CT14230 – DUF753 domain-containing protein, Drosophila melanogaster [Q9W2C5]

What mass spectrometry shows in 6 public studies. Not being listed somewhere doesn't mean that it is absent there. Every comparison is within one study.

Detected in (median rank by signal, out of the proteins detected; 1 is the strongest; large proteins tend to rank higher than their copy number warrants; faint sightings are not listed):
whole body: rank 1400 of 4300 (2 studies, 800 to 1900)
larva: rank 1800 of 5000 (1 study)

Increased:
midguts of w1118 Drosophila melanogaster animals; 0 h RPF vs -4 h RPF: 1.7× (n=4)

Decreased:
dissected guts of adult male Drosophila melanogaster; P. entomophila infection (6 h) vs uninfected: 3.2× (n=5)
dissected guts of adult male Drosophila melanogaster; P. entomophila infection (16 h) vs uninfected: 4.2× (n=5)
dissected guts of adult female Drosophila melanogaster; P. entomophila infection (16 h) vs uninfected: 8× (n=5)

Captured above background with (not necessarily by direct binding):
streptavidin pull-downs from testes lysates of Drosophila expressing GFP nanobody-TurboID; Cmb:GFP with GFP nanobody-TurboID vs flies without Cmb:GFP: 3.9× (n=3)